## RPS6B (Small ribosomal subunit protein eS6y), Arabidopsis thaliana

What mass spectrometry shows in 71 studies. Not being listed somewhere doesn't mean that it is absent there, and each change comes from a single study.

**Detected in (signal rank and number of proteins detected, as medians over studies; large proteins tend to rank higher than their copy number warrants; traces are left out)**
embryo [rank 14 of 1900 (1 study)]
mature pollen [rank 24 of 3700 (1 study)]
cell suspension culture [rank 70 of 4800 (1 study)]
root [rank 130 of 5700 (6 studies, 53 to 2000)]
shoot [rank 140 of 4400 (5 studies, 120 to 270)]
whole plant [rank 160 of 4600 (5 studies, 110 to 180)]
rosette [rank 130 of 3100 (4 studies, 75 to 210)]
cultured cells [rank 150 of 3500 (3 studies, 23 to 270)]
leaf trichomes [rank 86 of 940 (1 study)]
seedling (Arabidopsis thaliana with Actinacidiphila bryophytorum) [rank 140 of 2400 (1 study)]
seedling [rank 190 of 3800 (19 studies, middle half 150 to 360)]
seed [rank 240 of 4600 (2 studies, 220 to 270)]
seedling (Arabidopsis thaliana with Actinacidiphila cocklensis) [rank 200 of 2400 (1 study)]
dry seed [rank 290 of 2800 (1 study)]
leaf [rank 340 of 2600 (14 studies, middle half 260 to 450)]
leaf epidermis [rank 810 of 3700 (1 study)]
leaf epidermis (Arabidopsis thaliana with Fusarium graminearum) [rank 800 of 3600 (1 study)]

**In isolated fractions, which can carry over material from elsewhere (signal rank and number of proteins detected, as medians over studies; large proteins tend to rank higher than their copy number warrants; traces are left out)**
root, plasma membrane [rank 69 of 4800 (1 study)]
inflorescence, nuclei-enriched extract [rank 87 of 3200 (1 study)]
seed, polysomes [rank 130 of 5300 (1 study)]
seed, monosomes [rank 170 of 6300 (1 study)]
leaf, membranes [rank 140 of 2000 (2 studies, 64 to 210)]
pollen, mitochondria [rank 96 of 880 (1 study)]
leaf, thylakoid membranes [rank 180 of 2000 (1 study)]
leaf nuclei, nuclear extract [rank 210 of 1600 (1 study)]
leaf, ammonium sulfate fraction [rank 220 of 1300 (1 study)]
leaf, cell wall [rank 300 of 2300 (1 study)]
cultured cells, clathrin-coated vesicles [rank 380 of 3400 (1 study)]
hypocotyl, membranes [rank 200 of 910 (1 study)]
chloroplasts [rank 500 of 3700 (1 study)]
cotyledon, soluble fraction [rank 440 of 1800 (1 study)]
cell suspension culture, soluble fraction [rank 990 of 6000 (1 study)]
hypocotyl, cytosol [rank 730 of 2900 (1 study)]

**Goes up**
26 h vs 6 h after imbibition [seeds of Arabidopsis thaliana Col-0]: 1.9-fold (n=3)
48 h phosphate resupply vs continued phosphate starvation [shoots of Arabidopsis thaliana seedlings]: 2.3-fold (n=4)

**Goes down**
Cvi-0 vs Col-0, imbibed seeds, monosomal fraction [seeds of Arabidopsis thaliana accession Cvi-0 vs seeds of Arabidopsis thaliana accession Col-0]: 7.2-fold (n=3)
lincomycin vs untreated, in gun1-102 mutant [6-day-old Arabidopsis thaliana gun1-102 mutant seedlings]: 1.5-fold (n=3)
nitrogen starvation vs control with nitrogen, in atg7 knockout [Arabidopsis thaliana plants]: 2-fold (n=4)
nitrogen starvation vs control with nitrogen, in atg8 nine-gene mutant [Arabidopsis thaliana plants]: 1.5-fold (n=4)

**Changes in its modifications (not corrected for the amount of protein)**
S237 phosphorylation (P51430): phosphite vs phosphate-starved [Arabidopsis thaliana suspension cell cultures]: 5-fold higher (n=3)
S237 phosphorylation (P51430): phosphate vs phosphite [Arabidopsis thaliana suspension cell cultures]: 11-fold lower (n=3)
S241 phosphorylation (P51430): phosphate vs phosphite [Arabidopsis thaliana suspension cell cultures]: 7.6-fold lower (n=3)